== OGDH (2-oxoglutarate dehydrogenase complex component E1) in Bos taurus ==

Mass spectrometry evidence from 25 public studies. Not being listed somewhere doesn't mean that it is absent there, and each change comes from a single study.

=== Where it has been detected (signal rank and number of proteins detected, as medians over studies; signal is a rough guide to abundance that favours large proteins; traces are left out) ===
- 8-12 cell embryo | rank 44 of 1600 (1 study)
- 4-6 cell embryo | rank 45 of 1600 (1 study)
- embryo | rank 47 of 1700 (1 study)
- rumen epithelium | rank 84 of 3000 (1 study)
- kidney | rank 120 of 5200 (1 study)
- blastocyst | rank 84 of 2000 (1 study)
- arcuate nucleus | rank 160 of 4300 (1 study)
- cerebral cortex | rank 150 of 1200 (1 study)
- longissimus thoracis muscle | rank 110 of 600 (1 study)
- sperm | rank 210 of 1700 (3 studies, 200 to 210)
- granulosa cells | rank 370 of 4100 (1 study)
- oocytes | rank 160 of 700 (2 studies, 110 to 220)
- corpus luteum | rank 260 of 1700 (1 study)
- anterior pituitary | rank 400 of 3800 (1 study)
- skeletal muscle | rank 210 of 940 (1 study)
- testis | rank 700 of 4400 (1 study)
- MDBK cells (Bos taurus with Caprine alphaherpesvirus 1) | rank 650 of 3100 (1 study)
- MDBK cells | rank 660 of 3100 (1 study)
- submandibular gland | rank 730 of 3100 (1 study)
- myoblasts | rank 1200 of 4800 (1 study)
- cumulus cells | rank 980 of 2100 (1 study)
- endometrial epithelial cells | rank 1100 of 1700 (1 study)

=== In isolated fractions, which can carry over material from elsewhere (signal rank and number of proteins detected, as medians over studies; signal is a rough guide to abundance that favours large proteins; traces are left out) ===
- heart, mitochondria | rank 100 of 3500 (1 study)
- endometrium, decellularized extracellular matrix | rank 390 of 1900 (1 study)
- oviduct, decellularized extracellular matrix | rank 520 of 2500 (1 study)
- rod outer segments, membranes | rank 580 of 2900 (1 study)
- ovarian medulla, decellularized extracellular matrix | rank 560 of 2200 (1 study)

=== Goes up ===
- pregnancy month >7 vs month 1-2, in corpus luteum of German Fleckvieh dairy cows: 1.8× (n=8)
- conventional differentiation medium vs undifferentiated myoblasts in myoblast medium, in primary bovine myoblast lines derived from skeletal muscle and expanded in culture: 1.4× (n=2)